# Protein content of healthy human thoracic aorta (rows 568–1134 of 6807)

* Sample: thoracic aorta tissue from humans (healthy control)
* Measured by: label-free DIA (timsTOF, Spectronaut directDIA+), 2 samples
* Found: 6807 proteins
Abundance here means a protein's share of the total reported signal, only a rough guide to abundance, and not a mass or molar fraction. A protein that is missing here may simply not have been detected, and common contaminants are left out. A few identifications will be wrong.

* ADIPOQ; 250 ppm
* HMGB1; 250 ppm
* S100A11; 250 ppm
* LANCL1; 240 ppm
* ALOX5AP; 240 ppm
* CD63; 240 ppm
* SLC25A1; 240 ppm
* TPM3; 240 ppm
* FASN; 240 ppm
* MACROH2A1; 240 ppm
* ARPC5; 240 ppm
* CRYZ; 240 ppm
* IGLV1-47; 240 ppm
* ALDH7A1; 240 ppm
* RPL10; 240 ppm
* COL12A1; 240 ppm
* MFAP2; 240 ppm
* AIFM1; 240 ppm
* NT5E; 240 ppm
* PHPT1; 240 ppm
* AQP1; 240 ppm
* CAPNS1; 240 ppm
* STT3A; 240 ppm
* RTN3; 240 ppm
* HSPB6; 240 ppm
* PSMA7; 230 ppm
* RPL15; 230 ppm
* HRG; 230 ppm
* CLIC1; 230 ppm
* MMP23B; 230 ppm
* PRDX6; 230 ppm
* IGKV1-33; 230 ppm
* SLC25A11; 230 ppm
* SUCLA2; 230 ppm
* MVP; 230 ppm
* PDHA1; 230 ppm
* MAP1B; 230 ppm
* PGD; 230 ppm
* C8A; 230 ppm
* COMP; 230 ppm
* TSPO; 230 ppm
* TRMT11; 230 ppm
* TMED9; 230 ppm
* DBNL; 230 ppm
* A0AAG2SXZ4 (Ig-like domain-containing protein); 230 ppm
* SNTB2; 230 ppm
* MACROH2A2; 230 ppm
* HNRNPR; 220 ppm
* NEXN; 220 ppm
* C8G; 220 ppm
* SERPINB1; 220 ppm
* PLP2; 220 ppm
* UQCRC2; 220 ppm
* NDUFS1; 220 ppm
* RPL8; 220 ppm
* RPL7A; 220 ppm
* PTGES3; 220 ppm
* SERPINB6; 220 ppm
* RPL9; 220 ppm
* ATP1B1; 220 ppm
* RPS4X; 220 ppm
* CA4; 220 ppm
* PHGDH; 220 ppm
* SQOR; 210 ppm
* GSTM2; 210 ppm
* SRPX; 210 ppm
* NIBAN1; 210 ppm
* TUBB6; 210 ppm
* PPP2R1A; 210 ppm
* HSDL2; 210 ppm
* PDLIM3; 210 ppm
* RFX5; 210 ppm
* PFKM; 210 ppm
* HSD17B10; 210 ppm
* CCT7; 210 ppm
* RPL34; 210 ppm
* CFD; 210 ppm
* MRGPRF; 210 ppm
* RPL28; 210 ppm
* AKR1B1; 210 ppm
* PSMA4; 210 ppm
* HNRNPDL; 210 ppm
* FGL2; 210 ppm
* RBP4; 210 ppm
* RPS7; 210 ppm
* EIF5A; 210 ppm
* ITGA3; 200 ppm
* PRKACA; 200 ppm
* PTGDS; 200 ppm
* HNRNPH1; 200 ppm
* CCT5; 200 ppm
* PMPCB; 200 ppm
* TUBA3E; 200 ppm
* RPL18; 200 ppm
* RPS29; 200 ppm
* ESYT2; 200 ppm
* DAG1; 200 ppm
* RHOC; 200 ppm
* TXNRD1; 200 ppm
* AP2B1; 200 ppm
* ITIH2; 200 ppm
* TECR; 200 ppm
* PRKAR2A; 200 ppm
* PTMA; 200 ppm
* TM7SF2; 200 ppm
* PRKAR2B; 200 ppm
* PRDX3; 200 ppm
* TTN; 200 ppm, detected in 1 of 2
* HSPE1; 200 ppm
* G6PD; 200 ppm
* XRCC5; 200 ppm
* IDH2; 200 ppm
* SLC25A24; 200 ppm
* FHL2; 200 ppm
* IMMT; 200 ppm
* CA3; 190 ppm
* GOT2; 190 ppm
* RPS6; 190 ppm
* AARS2; 190 ppm
* PURA; 190 ppm
* PSMA6; 190 ppm
* HEPACAM; 190 ppm
* KDM3B; 190 ppm
* LIMS2; 190 ppm
* IGHV3OR16-12; 190 ppm
* HSPA2; 190 ppm
* AP2M1; 190 ppm
* SYNPO; 190 ppm
* LAP3; 190 ppm
* RAB6A; 190 ppm
* RPS23; 190 ppm
* EPB41L2; 190 ppm
* TMED10; 190 ppm
* MTCH2; 190 ppm
* LIPE; 180 ppm
* GPX1; 180 ppm
* SOD2; 180 ppm
* AHSG; 180 ppm
* HP1BP3; 180 ppm
* OLFML3; 180 ppm
* H2AC21; 180 ppm
* COL6A6; 180 ppm
* ACO1; 180 ppm
* ALDH1L1; 180 ppm
* ITGB5; 180 ppm
* RPL23; 180 ppm
* APOB; 180 ppm
* C5; 180 ppm
* COX6C; 180 ppm
* BST1; 180 ppm
* GGT5; 180 ppm
* C1QA; 180 ppm
* COL10A1; 180 ppm
* DSP; 180 ppm
* CFH; 180 ppm
* ELANE; 170 ppm
* HNMT; 170 ppm
* LTA4H; 170 ppm
* COL8A2; 170 ppm
* GSTM3; 170 ppm
* NIPSNAP2; 170 ppm
* EMC7; 170 ppm
* MT1X; 170 ppm
* FLOT1; 170 ppm
* RPS26; 170 ppm
* RPL31; 170 ppm
* MICOS10; 170 ppm
* FARSB; 170 ppm
* HNRNPK; 170 ppm
* RPL3; 170 ppm
* HBD; 170 ppm
* RAB21; 170 ppm
* ERP29; 170 ppm
* PPP1CA; 170 ppm
* RPL35A; 170 ppm
* CALU; 170 ppm
* ITIH1; 170 ppm
* MYOF; 170 ppm
* MAL2; 170 ppm
* PDCD6IP; 160 ppm
* RHOG; 160 ppm
* XRCC6; 160 ppm
* ACTA1; 160 ppm
* TK2; 160 ppm
* COMT; 160 ppm
* GNPDA2; 160 ppm
* RPL18A; 160 ppm
* PPT1; 160 ppm
* ZYX; 160 ppm
* REEP5; 160 ppm
* RAB10; 160 ppm
* RPS21; 160 ppm
* MAMDC2; 160 ppm
* PA2G4; 160 ppm
* AFM; 160 ppm
* TST; 160 ppm
* TTR; 160 ppm
* PSME2; 160 ppm
* ILF3; 160 ppm
* NNT; 160 ppm
* PECAM1; 160 ppm
* A0A2R8Y3M9 (Complement factor I); 160 ppm
* PPP2CB; 160 ppm
* CNP; 160 ppm
* SAR1A; 160 ppm
* HLA-B; 160 ppm
* FKBP2; 160 ppm
* RPL14; 160 ppm
* GP1BB; 160 ppm
* ALDH4A1; 160 ppm
* FH; 160 ppm
* FAH; 160 ppm
* NDRG1; 150 ppm
* CD163; 150 ppm
* KANK2; 150 ppm
* THY1; 150 ppm
* SFXN3; 150 ppm
* PSMB1; 150 ppm
* NIPSNAP3B; 150 ppm
* IGHV3-7; 150 ppm
* AGRN; 150 ppm
* DLAT; 150 ppm
* SORBS3; 150 ppm
* HIBADH; 150 ppm
* EHD1; 150 ppm
* SRSF3; 150 ppm
* MLEC; 150 ppm
* PAFAH1B1; 150 ppm
* C1S; 150 ppm
* DDX39B; 150 ppm
* NONO; 150 ppm
* PC; 150 ppm
* IGHV1-69D; 150 ppm
* RNASE1; 150 ppm
* MATN2; 150 ppm
* AHCY; 150 ppm
* PECR; 150 ppm
* HNRNPD; 150 ppm
* SMC1A; 150 ppm
* RAB5B; 150 ppm
* AGT; 150 ppm
* RPL26; 150 ppm
* SERPINB8; 150 ppm
* MAP4; 150 ppm
* C8B; 150 ppm
* ARHGDIB; 150 ppm
* VASP; 150 ppm
* KRAS; 150 ppm
* GDI1; 150 ppm
* VPS29; 150 ppm
* ALDH3A2; 150 ppm
* SYPL1; 140 ppm
* NPNT; 140 ppm
* TNC; 140 ppm
* FKBP1A; 140 ppm
* COPA; 140 ppm
* COPB2; 140 ppm
* MON1A; 140 ppm
* AKR1A1; 140 ppm
* CYBRD1; 140 ppm
* RPS12; 140 ppm
* RPSA; 140 ppm
* DHRS3; 140 ppm
* CYB5R1; 140 ppm
* DHRS7; 140 ppm
* CYFIP1; 140 ppm
* VKORC1L1; 140 ppm
* SUN2; 140 ppm
* APOA4; 140 ppm
* CKB; 140 ppm
* UQCRC1; 140 ppm
* SGCG; 140 ppm
* GPAM; 140 ppm
* ARF4; 140 ppm
* SSPN; 140 ppm
* IGKV1-5; 140 ppm
* ARPC1B; 140 ppm
* CA2; 140 ppm
* RPL24; 140 ppm
* WARS1; 140 ppm
* CHCHD3; 140 ppm
* PCOLCE; 140 ppm
* RPL29; 140 ppm
* CLEC3B; 140 ppm
* LMAN1; 140 ppm
* CTSB; 140 ppm
* GRHPR; 140 ppm
* FLOT2; 140 ppm
* SGCE; 140 ppm
* SLC2A1; 140 ppm
* ENO2; 140 ppm
* P2RY12; 140 ppm
* RAB23; 140 ppm
* DCTN1; 140 ppm
* AP2A1; 140 ppm
* FHL3; 140 ppm
* LMAN2; 140 ppm
* ASS1; 130 ppm
* TMED7; 130 ppm
* ATIC; 130 ppm
* LTF; 130 ppm
* CAP2; 130 ppm
* CTSZ; 130 ppm
* HNRNPL; 130 ppm
* C1R; 130 ppm
* MYDGF; 130 ppm
* RARS1; 130 ppm
* CKAP4; 130 ppm
* SFPQ; 130 ppm
* CPVL; 130 ppm
* PTGR1; 130 ppm
* MACF1; 130 ppm
* POR; 130 ppm
* RPS17; 130 ppm
* APOD; 130 ppm
* GNAQ; 130 ppm
* CSTB; 130 ppm
* NOS3; 130 ppm
* LEMD2; 130 ppm
* KRT19; 130 ppm
* RPL36; 130 ppm
* GLIPR2; 130 ppm
* DHX9; 130 ppm
* LAMC3; 130 ppm
* ACLY; 130 ppm
* FSCN1; 130 ppm
* RPS11; 130 ppm
* AKR7A2; 130 ppm
* MTHFD1; 130 ppm
* ANK1; 130 ppm
* COL5A3; 130 ppm
* SGCB; 130 ppm
* ITGA6; 130 ppm
* DDB1; 130 ppm
* CYC1; 120 ppm
* SYNGR2; 120 ppm
* ACOT9; 120 ppm
* PSMA2; 120 ppm
* SLMAP; 120 ppm
* HNRNPM; 120 ppm
* SCP2; 120 ppm
* SBDS; 120 ppm
* PROS1; 120 ppm
* NDUFV1; 120 ppm
* KPNB1; 120 ppm
* HIGD1A; 120 ppm
* RTCB; 120 ppm
* CDC37; 120 ppm
* RAB18; 120 ppm
* SCCPDH; 120 ppm
* DMD; 120 ppm
* SLC44A2; 120 ppm
* SFRP1; 120 ppm
* SNRPD2; 120 ppm
* LRPAP1; 120 ppm
* C6; 120 ppm
* DDAH1; 120 ppm
* C7; 120 ppm
* VPS26A; 120 ppm
* TMED2; 120 ppm
* HLA-DRA; 120 ppm
* HIBCH; 120 ppm
* VWA1; 120 ppm
* ATP5PB; 120 ppm
* QDPR; 120 ppm
* HSPB7; 120 ppm
* SBSPON; 120 ppm
* TMED4; 120 ppm
* LOXL1; 120 ppm
* TEX2; 120 ppm
* PFKL; 120 ppm
* MRC1; 120 ppm
* SEC13; 120 ppm
* GLOD4; 120 ppm
* BCAT2; 120 ppm
* NDUFS7; 120 ppm
* MPO; 120 ppm
* IGLV7-46; 120 ppm
* SLC25A20; 120 ppm
* CNDP2; 120 ppm
* EPB41; 120 ppm
* PRNP; 120 ppm
* PFKP; 120 ppm
* YWHAH; 120 ppm
* LAMA2; 120 ppm
* STIP1; 120 ppm
* NDUFS2; 120 ppm
* PEPD; 120 ppm
* SRSF7; 110 ppm
* CHMP1B; 110 ppm
* JUP; 110 ppm
* YWHAE; 110 ppm
* SLC22A3; 110 ppm
* DDX1; 110 ppm
* HMBS; 110 ppm
* LCP1; 110 ppm
* PLVAP; 110 ppm
* ARFIP1; 110 ppm
* RECQL; 110 ppm
* H1-2; 110 ppm
* IQGAP2; 110 ppm
* SNX9; 110 ppm
* DDAH2; 110 ppm
* RPL17; 110 ppm
* GPNMB; 110 ppm
* CAND1; 110 ppm
* MGLL; 110 ppm
* AP2S1; 110 ppm
* PGM2; 110 ppm
* ECHDC3; 110 ppm
* SRSF2; 110 ppm
* NDUFA10; 110 ppm
* AP2A2; 110 ppm
* MTAP; 110 ppm
* SSR1; 110 ppm
* LRRC17; 110 ppm
* MTCH1; 110 ppm
* CYCS; 110 ppm
* TMX4; 110 ppm
* EML2; 110 ppm
* PSMA3; 110 ppm
* GBE1; 110 ppm
* LOX; 110 ppm
* PPA1; 110 ppm
* SEC31A; 110 ppm
* LRPPRC; 110 ppm
* RPS4Y1; 110 ppm
* EIF2S1; 110 ppm
* ITGA5; 110 ppm
* DDX5; 110 ppm
* TMPO; 110 ppm
* PEX14; 110 ppm
* PABPC1; 110 ppm
* CAMK2D; 110 ppm
* GPC4; 110 ppm
* THBS2; 110 ppm
* SEPTIN9; 110 ppm
* RAB3A; 110 ppm
* PLXDC2; 110 ppm
* ANO6; 110 ppm
* NIPSNAP3A; 110 ppm
* BDH2; 110 ppm
* LMNB1; 110 ppm
* NPEPPS; 110 ppm
* PCCB; 110 ppm
* PODN; 110 ppm
* VWF; 110 ppm
* PRKAR1A; 110 ppm
* M6PR; 110 ppm
* CD34; 110 ppm
* ITIH5; 100 ppm
* HSD17B4; 100 ppm
* AK3; 100 ppm
* F11R; 100 ppm
* RUVBL1; 100 ppm
* PODXL; 100 ppm
* RPS27; 100 ppm
* BBS7; 100 ppm
* CMPK1; 100 ppm
* A0AAG2TVE0 (Ig-like domain-containing protein); 100 ppm
* SRSF6; 100 ppm
* RBBP7; 100 ppm
* NNMT; 100 ppm
* EMD; 100 ppm
* ALCAM; 100 ppm
* MTARC2; 100 ppm
* CRELD1; 100 ppm
* CTTN; 100 ppm
* ERP44; 100 ppm
* SEC23A; 100 ppm
* S100A6; 100 ppm
* RCN1; 100 ppm
* AHNAK2; 100 ppm
* ETFDH; 100 ppm
* UGGT1; 100 ppm
* CAMK2G; 100 ppm
* H1-10; 100 ppm
* EIF2S3; 100 ppm
* ADD1; 100 ppm
* MAGT1; 100 ppm
* DNAJA2; 100 ppm
* CD14; 100 ppm
* PPP1R12A; 100 ppm
* NDUFB10; 99 ppm
* ALDH1A3; 99 ppm
* SAMHD1; 99 ppm
* SUCLG2; 98 ppm
* RNASE4; 98 ppm
* SEC22B; 98 ppm
* SYNCRIP; 98 ppm
* ARL8B; 98 ppm
* EIF3CL/EIF3C; 98 ppm
* RPL21; 98 ppm
* CKMT1A; 98 ppm
* IDH3A; 97 ppm
* BLVRA; 97 ppm
* NAPA; 97 ppm
* IGFBP5; 96 ppm
* ARG1; 96 ppm
* TUBA4A; 96 ppm
* ALAD; 96 ppm
* KDSR; 96 ppm
* MAPK3; 96 ppm
* HAPLN3; 96 ppm
* TAF15; 95 ppm
* BDH1; 95 ppm
* EIF6; 95 ppm
* RBMX; 95 ppm
* TFAM; 95 ppm
* EIF3A; 95 ppm
* GSTK1; 95 ppm
* ACSL3; 95 ppm
* RPL37A; 94 ppm
* SEC61B; 94 ppm
* LGALS3; 94 ppm
* PPP3CA; 94 ppm
* SEC61A1; 94 ppm
* MT-ATP6; 93 ppm
* NPTN; 93 ppm
* STAB1; 93 ppm
* NCKAP1; 93 ppm
* HNRNPH2; 93 ppm
* IGHV5-51; 93 ppm
* CDH5; 92 ppm
* APEX1; 92 ppm
* SVIL; 92 ppm
* OPLAH; 92 ppm
* ADD3; 91 ppm
* PCMT1; 91 ppm
* PSMB6; 91 ppm
* NEGR1; 91 ppm
* PLCD1; 91 ppm
* RAP2A; 91 ppm
* LPIN1; 91 ppm
* SERPIND1; 91 ppm
* SUN1; 91 ppm
* PLN; 90 ppm
* SDCBP; 90 ppm
* PSG8; 90 ppm
* TAPBP; 89 ppm
* PZP; 89 ppm
* SIGLEC1; 89 ppm
* ALDOC; 89 ppm
* IGLV3-19; 89 ppm
* TM9SF3; 89 ppm
* KIF5B; 89 ppm
* IARS2; 89 ppm
* NDUFA9; 89 ppm
* HACD2; 89 ppm
* DUSP3; 88 ppm
* IGHV3OR16-13; 88 ppm
* RAB5A; 88 ppm
* IGHV4-61/IGHV4-39/IGHV4-59/…; 88 ppm
* HLA-DPB1; 88 ppm
* H1-5; 88 ppm
* SMOC2; 88 ppm
* ENAH; 88 ppm
* COPS3; 88 ppm
* LOC100653049; 88 ppm
* PSMD1; 87 ppm
* COL16A1; 87 ppm
* CYBC1; 87 ppm
* ITLN1; 87 ppm
* ABCB6; 86 ppm
* GNB4; 86 ppm
* RALA; 86 ppm
* ERGIC1; 85 ppm